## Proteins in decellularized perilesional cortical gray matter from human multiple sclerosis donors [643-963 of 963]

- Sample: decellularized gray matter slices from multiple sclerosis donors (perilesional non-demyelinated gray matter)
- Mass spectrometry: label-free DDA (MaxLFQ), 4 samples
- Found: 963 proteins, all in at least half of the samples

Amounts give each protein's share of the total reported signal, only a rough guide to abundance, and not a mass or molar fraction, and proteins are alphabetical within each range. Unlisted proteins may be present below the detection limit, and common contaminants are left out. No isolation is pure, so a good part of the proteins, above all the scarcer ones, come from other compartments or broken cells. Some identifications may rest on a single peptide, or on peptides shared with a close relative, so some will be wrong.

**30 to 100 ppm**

| Gene | Accession | Usual location |
| --- | --- | --- |
| ACOT9 | Q9Y305 | mitochondrion |
| ACTN2 | P35609 | cytoplasm and myofibril |
| ADD3 | Q9UEY8 | cytoplasm and cytoskeleton |
| AGAP3 | Q96P47 | cytoplasm |
| AHSA1 | O95433 | cytoplasm and cytosol |
| AP1G1 | O43747 | Golgi and cytoplasmic vesicle |
| AP3M2 | P53677 | Golgi and cytoplasmic vesicle membrane |
| ARCN1 | P48444 | cytoplasm and Golgi |
| ARHGAP44 | Q17R89 | cell projection and dendritic spine |
| ARL6IP5 | O75915 | endoplasmic reticulum and cell membrane |
| ARL8A | Q96BM9 | late endosome membrane and lysosome |
| ARPC3 | O15145 | cytoplasm and cytoskeleton |
| ATAD1 | Q8NBU5 | mitochondrion and peroxisome |
| ATCAY | Q86WG3 | cell projection and axon |
| ATIC | P31939 | cytoplasm and cytosol |
| ATP5ME | P56385 | mitochondrion |
| BAIAP2 | Q9UQB8 | cytoplasm and membrane |
| BASP1 | P80723 | cell membrane and cell projection |
| BLVRB | P30043 | cytoplasm |
| CACYBP | Q9HB71 | nucleus and cytoplasm |
| CALR | P27797 | endoplasmic reticulum and cytoplasm |
| CAPZA2 | P47755 |  |
| CAPZB | P47756 | cytoplasm and cytoskeleton |
| CARNS1 | A5YM72 |  |
| CD81 | P60033 | cell membrane and basolateral cell membrane |
| CDK5 | Q00535 | cytoplasm and nucleus |
| CKAP4 | Q07065 | endoplasmic reticulum and cell membrane |
| CMAS | Q8NFW8 | nucleus |
| CRAT | P43155 | endoplasmic reticulum and peroxisome |
| CRYZ | Q08257 | cytoplasm |
| DCXR | Q7Z4W1 | membrane |
| DDX5 | P17844 | nucleus and nucleolus |
| DGKB | Q9Y6T7 | postsynaptic cell membrane and cell membrane |
| DIRAS1 | O95057 | cell membrane |
| DYNC1I1 | O14576 | cytoplasm and chromosome |
| DYNC1LI1 | Q9Y6G9 | cytoplasm and chromosome |
| FSD1 | Q9BTV5 | cytoplasm and cytoskeleton |
| FXR1 | P51114 | cytoplasm and cytoplasmic ribonucleoprotein granule |
| GET3 | O43681 | cytoplasm and endoplasmic reticulum |
| GNB5 | O14775 | membrane |
| GNL1 | P36915 |  |
| GPD2 | P43304 | mitochondrion |
| GPR37L1 | O60883 | cell membrane and cell projection |
| HIP1 | O00291 | cytoplasm and nucleus |
| HNRNPH1 | P31943 | nucleus and nucleoplasm |
| HNRNPUL2 | Q1KMD3 | nucleus |
| HSDL1 | Q3SXM5 | mitochondrion |
| HSPA5 | P11021 | endoplasmic reticulum and melanosome |
| IARS1 | P41252 | cytoplasm and cytosol |
| IPO5 | O00410 | cytoplasm and nucleus |
| KIAA0513 | O60268 | cytoplasm |
| KLC1 | Q07866 | cell projection and growth cone |
| LIN7A | O14910 | cell membrane and basolateral cell membrane |
| MADD | Q8WXG6 | cell membrane and cytoplasm |
| MAP6 | Q96JE9 | cytoplasm and cytoskeleton |
| MAPK10 | P53779 | cytoplasm and membrane |
| MAPRE3 | Q9UPY8 | cytoplasm and cytoskeleton |
| MAPT | P10636 | cytoplasm and cytosol |
| MBOAT7 | Q96N66 | endoplasmic reticulum |
| MLEC | Q14165 | endoplasmic reticulum |
| NBEA | Q8NFP9 | cytoplasm and membrane |
| NDRG2 | Q9UN36 | cytoplasm and perinuclear region |
| NDUFB11 | Q9NX14 | mitochondrion |
| NDUFB3 | O43676 | mitochondrion |
| NDUFB6 | O95139 | mitochondrion |
| NDUFS6 | O75380 | mitochondrion |
| NONO | Q15233 | nucleus and nucleolus |
| PACS1 | Q6VY07 | Golgi |
| PAK1 | Q13153 | cytoplasm and cell junction |
| PDE1B | Q01064 | cytoplasm and cytosol |
| PDHX | O00330 | mitochondrion |
| PGM2L1 | Q6PCE3 | cytoplasm and cytosol |
| PPP2R2A | P63151 |  |
| PRNP | P04156 | cell membrane and Golgi |
| PSAT1 | Q9Y617 |  |
| PSMC1 | P62191 | cytoplasm and nucleus |
| PSMD11 | O00231 | nucleus and cytoplasm |
| PSMD12 | O00232 |  |
| PYGM | P11217 |  |
| RAB11B | Q15907 | recycling endosome membrane and cytoplasmic vesicle |
| RAB3GAP2 | Q9H2M9 | cytoplasm and endoplasmic reticulum |
| RALA | P11233 | cell membrane and cleavage furrow |
| RAP1GAP | P47736 | Golgi |
| RDH11 | Q8TC12 | endoplasmic reticulum |
| RMDN3 | Q96TC7 | mitochondrion and cytoplasm |
| RPL13 | P26373 | cytoplasm |
| RPL13A | P40429 | cytoplasm |
| RPS5 | P46782 | cytoplasm and nucleus |
| RTCB | Q9Y3I0 | nucleus and cytoplasm |
| SCYL1 | Q96KG9 | cytoplasm and cytoskeleton |
| SEC14L2 | O76054 | cytoplasm and nucleus |
| SEC62 | Q99442 | endoplasmic reticulum |
| SH3GLB2 | Q9NR46 | cytoplasm |
| SLC44A1 | Q8WWI5 | cell membrane and mitochondrion |
| SLC4A1 | P02730 | cell membrane and basolateral cell membrane |
| SMAP1 | Q8IYB5 | cell membrane |
| STOM | P27105 | cell membrane and cytoplasm |
| STXBP5 | Q5T5C0 | cytoplasm and cell membrane |
| TBCB | Q99426 | cytoplasm and cytoskeleton |
| TMEM33 | P57088 | endoplasmic reticulum and melanosome |
| TNC | P24821 | secreted and extracellular space |
| TWF2 | Q6IBS0 | cytoplasm and cytoskeleton |
| UBR4 | Q5T4S7 | cytoplasm and cytoskeleton |
| UBXN6 | Q9BZV1 | cytoplasm and cytosol |
| USO1 | O60763 | cytoplasm and cytosol |
| VPS26B | Q4G0F5 | cytoplasm and membrane |
| VPS29 | Q9UBQ0 | cytoplasm and membrane |
| WASF1 | Q92558 | cytoplasm and cytoskeleton |
| XPO1 | O14980 | cytoplasm and nucleus |

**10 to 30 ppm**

| Gene | Protein id | Usual location |
| --- | --- | --- |
| AAK1 | Q2M2I8 | cell membrane and membrane |
| ACAA1 | P09110 | peroxisome |
| ACAN | P16112 | secreted and extracellular space |
| ACSL3 | O95573 | mitochondrion and peroxisome |
| ADCY2 | Q08462 | membrane and cell membrane |
| AKR1B1 | P15121 | cytoplasm |
| AKR7A2 | O43488 | mitochondrion and Golgi |
| ALDH4A1 | P30038 | mitochondrion |
| ANXA5 | P08758 |  |
| AP1M1 | Q9BXS5 | Golgi and cytoplasmic vesicle |
| AQP1 | P29972 | cell membrane |
| ARFGEF2 | Q9Y6D5 | cytoplasm and membrane |
| ARL1 | P40616 | Golgi and membrane |
| ATAT1 | Q5SQI0 | cytoplasm and membrane |
| ATP6V0C | P27449 | cytoplasmic vesicle and clathrin-coated vesicle membrane |
| ATP9A | O75110 | early endosome membrane and recycling endosome membrane |
| BIN1 | O00499 | nucleus and cytoplasm |
| CACNA2D1 | P54289 | membrane and cell membrane |
| CFL2 | Q9Y281 | nucleus and cytoplasm |
| CHORDC1 | Q9UHD1 |  |
| CHST9 | Q7L1S5 | Golgi and secreted |
| CLASP2 | O75122 | cytoplasm and cytoskeleton |
| CLPTM1 | O96005 | membrane |
| CLTA | P09496 | cytoplasmic vesicle membrane and membrane |
| CNRIP1 | Q96F85 |  |
| COPA | P53621 | cytoplasm and Golgi |
| COPS6 | Q7L5N1 | nucleus and cytoplasm |
| CTBP1 | Q13363 | cytoplasm and nucleus |
| CTNND2 | Q9UQB3 | nucleus and cell junction |
| CTTN | Q14247 | cytoplasm and cytoskeleton |
| CYCS | P99999 | mitochondrion |
| CYFIP1 | Q7L576 | cytoplasm and perinuclear region |
| CYRIA | Q9H0Q0 | membrane |
| DBN1 | Q16643 | cytoplasm and cell projection |
| DMTN | Q08495 | cytoplasm and cytosol |
| DNAJB6 | O75190 | cytoplasm and perinuclear region |
| DST | Q03001 | cytoplasm and cytoskeleton |
| DUSP3 | P51452 | nucleus and cytoplasm |
| ECPAS | Q5VYK3 | endoplasmic reticulum and endosome |
| EEF1D | P29692 | nucleus |
| EHD1 | Q9H4M9 | recycling endosome membrane and early endosome membrane |
| EIF4G1 | Q04637 | cytoplasm and nucleus |
| EIF4H | Q15056 | cytoplasm and perinuclear region |
| EIF5A | P63241 | cytoplasm and nucleus |
| ELOB | Q15370 | nucleus |
| EPHA4 | P54764 | cell membrane and cell projection |
| ESYT2 | A0FGR8 | cell membrane and endoplasmic reticulum |
| EXOC4 | Q96A65 | midbody and midbody ring |
| FAF2 | Q96CS3 | cytoplasm and lipid droplet |
| FAM131B | Q86XD5 |  |
| FGA | P02671 | secreted |
| FKBP4 | Q02790 | cytoplasm and cytosol |
| FN3K | Q9H479 |  |
| GIT1 | Q9Y2X7 | cytoplasm and synapse |
| GLIPR2 | Q9H4G4 | Golgi |
| GNB4 | Q9HAV0 |  |
| GPRASP1 | Q5JY77 | cytoplasm |
| GRIA3 | P42263 | cell membrane and postsynaptic cell membrane |
| GRM3 | Q14832 | cell membrane |
| GSK3A | P49840 |  |
| GSK3B | P49841 | cytoplasm and nucleus |
| GSTP1 | P09211 | cytoplasm and mitochondrion |
| GUCY1A2 | P33402 | cytoplasm |
| HIGD1A | Q9Y241 | mitochondrion |
| HMOX2 | P30519 | microsome membrane and endoplasmic reticulum |
| HSP90AB2P | Q58FF8 | cytoplasm |
| HUWE1 | Q7Z6Z7 | cytoplasm and nucleus |
| ICAM5 | Q9UMF0 | membrane |
| IGHA1 | P01876 | secreted and cell membrane |
| IPO7 | O95373 | cytoplasm and nucleus |
| IPO9 | Q96P70 | cytoplasm and nucleus |
| ITPR1 | Q14643 | endoplasmic reticulum and cytoplasmic vesicle |
| KARS1 | Q15046 | cytoplasm and cytosol |
| KPNA6 | O60684 |  |
| L1CAM | P32004 | cell membrane and cell projection |
| LARP1 | Q6PKG0 | cytoplasm and cytoplasmic granule |
| LARS1 | Q9P2J5 | cytoplasm |
| LIPE | Q05469 | cell membrane and membrane |
| LPGAT1 | Q92604 | endoplasmic reticulum |
| LRPPRC | P42704 | mitochondrion and nucleus |
| LTF | P02788 | secreted and cytoplasmic granule |
| MAL2 | Q969L2 | cell membrane and apical cell membrane |
| MAP2K2 | P36507 | cytoplasm and membrane |
| MCCC2 | Q9HCC0 | mitochondrion |
| MMS19 | Q96T76 | nucleus and cytoplasm |
| MPP1 | Q00013 | cell membrane and cell projection |
| MT-ND1 | P03886 | mitochondrion |
| MTCL3 | Q5TF21 | membrane |
| MTOR | P42345 | lysosome and endoplasmic reticulum |
| MYH11 | P35749 | melanosome |
| NAMPT | P43490 | nucleus and cytoplasm |
| NAPA | P54920 | cell membrane |
| NAPG | Q99747 | membrane and Golgi |
| NCALD | P61601 |  |
| NDUFV2 | P19404 | mitochondrion |
| NF1 | P21359 | nucleus and nucleolus |
| NGEF | Q8N5V2 | cytoplasm and membrane |
| NPM1 | P06748 | nucleus and nucleolus |
| OPTN | Q96CV9 | cytoplasm and perinuclear region |
| PACSIN1 | Q9BY11 | cytoplasm and cell projection |
| PAFAH1B2 | P68402 | cytoplasm |
| PALS2 | Q9NZW5 | membrane |
| PEA15 | Q15121 | cytoplasm |
| PGRMC1 | O00264 | microsome membrane and smooth endoplasmic reticulum membrane |
| PHYHIPL | Q96FC7 |  |
| PIP4K2C | Q8TBX8 | endoplasmic reticulum and cytoplasm |
| PLXNA4 | Q9HCM2 | cell membrane |
| PMP2 | P02689 | cytoplasm |
| PNPLA6 | Q8IY17 | endoplasmic reticulum |
| PPP2R5E | Q16537 | cytoplasm |
| PRKAR2A | P13861 | cytoplasm and cell membrane |
| PSMC6 | P62333 | cytoplasm and nucleus |
| PSMD3 | O43242 |  |
| RAB39B | Q96DA2 | cell membrane and cytoplasmic vesicle membrane |
| RAB3B | P20337 | cell membrane and Golgi |
| RAC3 | P60763 | cytoplasm and endomembrane system |
| RELCH | Q9P260 | recycling endosome and Golgi |
| RFTN1 | Q14699 | cell membrane and cytoplasm |
| RIC8A | Q9NPQ8 | cytoplasm and cell cortex |
| ROCK2 | O75116 | cytoplasm and cell membrane |
| RPS10 | P46783 | cytoplasm and nucleus |
| RPS13 | P62277 | cytoplasm and nucleus |
| S100B | P04271 | cytoplasm and nucleus |
| SAR1A | Q9NR31 | endoplasmic reticulum and Golgi |
| SDR39U1 | Q9NRG7 |  |
| SEC23A | Q15436 | cytoplasmic vesicle and copii-coated vesicle membrane |
| SIRPB1 | Q5TFQ8 | membrane |
| SKIC8 | Q9GZS3 | nucleus and cytoplasm |
| SKP1 | P63208 |  |
| SLC25A46 | Q96AG3 | mitochondrion |
| SLC32A1 | Q9H598 | cytoplasmic vesicle membrane and presynapse |
| SLC8A1 | P32418 | cell membrane |
| SND1 | Q7KZF4 | cytoplasm and nucleus |
| SPART | Q8N0X7 | cytoplasm and midbody |
| STRAP | Q9Y3F4 | cytoplasm and nucleus |
| STXBP3 | O00186 | cytoplasm and cytosol |
| SURF4 | O15260 | endoplasmic reticulum and Golgi |
| SYT2 | Q8N9I0 | cytoplasmic vesicle and secretory vesicle |
| TAGLN3 | Q9UI15 |  |
| TINAGL1 | Q9GZM7 | secreted |
| TJP2 | Q9UDY2 | cell junction and adherens junction |
| TLN1 | Q9Y490 | cell projection and ruffle membrane |
| TMEM126A | Q9H061 | mitochondrion |
| TMX4 | Q9H1E5 | nucleus and endoplasmic reticulum |
| TNPO3 | Q9Y5L0 | nucleus and cytoplasm |
| TPP1 | O14773 | lysosome and melanosome |
| TRIM3 | O75382 | cytoplasm and early endosome |
| TTC7B | Q86TV6 | cytoplasm and cytosol |
| UBE2D3 | P61077 | cell membrane and endosome membrane |
| USP14 | P54578 | cytoplasm and cell membrane |
| USP9X | Q93008 | cytoplasm and cytosol |
| VAPB | O95292 | endoplasmic reticulum |
| VAT1 | Q99536 | cytoplasm and mitochondrion |
| VPS18 | Q9P253 | late endosome membrane and lysosome |
| VPS51 | Q9UID3 | Golgi and recycling endosome |
| VPS53 | Q5VIR6 | Golgi and endosome membrane |
| VTA1 | Q9NP79 | cytoplasm and endosome membrane |
| YARS1 | P54577 | cytoplasm and nucleus |

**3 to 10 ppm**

| Symbol | Protein id | Usual location |
| --- | --- | --- |
| ABCA2 | Q9BZC7 | endosome membrane and lysosome |
| ARHGEF7 | Q14155 | cell junction and focal adhesion |
| ARMC8 | Q8IUR7 | nucleus and cytoplasm |
| ASMTL | O95671 |  |
| CLASP1 | Q7Z460 | cytoplasm and cytoskeleton |
| COPS4 | Q9BT78 | cytoplasm and nucleus |
| CUL3 | Q13618 | nucleus and Golgi |
| DOCK4 | Q8N1I0 | cell membrane and cell projection |
| DOCK9 | Q9BZ29 | endomembrane system |
| EIF3A | Q14152 | cytoplasm |
| FBXO44 | Q9H4M3 |  |
| FIS1 | Q9Y3D6 | mitochondrion and peroxisome |
| GLRX3 | O76003 | cytoplasm and cytosol |
| GTF2I | P78347 | cytoplasm and nucleus |
| H3C1 | P68431 | nucleus and chromosome |
| HCN1 | O60741 | cell membrane |
| MAP4K4 | O95819 | cytoplasm |
| MICOS13 | Q5XKP0 | mitochondrion |
| MROH1 | Q8NDA8 | lysosome |
| MTMR1 | Q13613 | cell membrane and cytoplasm |
| MTMR2 | Q13614 | cytoplasm and early endosome membrane |
| PDE1C | Q14123 | lysosome |
| PHPT1 | Q9NRX4 | cytoplasm |
| PIGS | Q96S52 | endoplasmic reticulum |
| PMPCA | Q10713 | mitochondrion |
| PPP1R7 | Q15435 | nucleus |
| RANBP6 | O60518 | cytoplasm and nucleus |
| RHOC | P08134 | cell membrane and cleavage furrow |
| SCN1A | P35498 | cell membrane |
| SEC61A2 | Q9H9S3 | endoplasmic reticulum |
| SESTD1 | Q86VW0 |  |
| SLC25A24 | Q6NUK1 | mitochondrion |
| SNRNP200 | O75643 | nucleus |
| SNRPD1 | P62314 | cytoplasm and cytosol |
| SULT4A1 | Q9BR01 | cytoplasm |
| TOM1L2 | Q6ZVM7 |  |
| TUBG2 | Q9NRH3 | cytoplasm and cytoskeleton |
| UBA6 | A0AVT1 |  |
| UBE4A | Q14139 | cytoplasm |
| UNC13A | Q9UPW8 | cytoplasm and cell membrane |
| VAC14 | Q08AM6 | endosome membrane and microsome membrane |
| VPS16 | Q9H269 | late endosome membrane and lysosome |
| YES1 | P07947 | cell membrane and cytoplasm |

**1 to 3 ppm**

| Symbol | Protein id | Usual location |
| --- | --- | --- |
| ACTR10 | Q9NZ32 | cytoplasm and cytoskeleton |
| CPNE9 | Q8IYJ1 |  |
| DHX30 | Q7L2E3 | cytoplasm and mitochondrion |
| EIF3F | O00303 | cytoplasm |
| EIF3M | Q7L2H7 | cytoplasm |
| KPNA1 | P52294 | cytoplasm and nucleus |
| MIGA1 | Q8NAN2 | mitochondrion |
| PPOX | P50336 | mitochondrion |
| SMARCC2 | Q8TAQ2 | nucleus |

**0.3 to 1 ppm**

| Gene | Protein id | Usual location |
| --- | --- | --- |
| COPS7B | Q9H9Q2 | cytoplasm and nucleus |
| DHRS7B | Q6IAN0 | endoplasmic reticulum |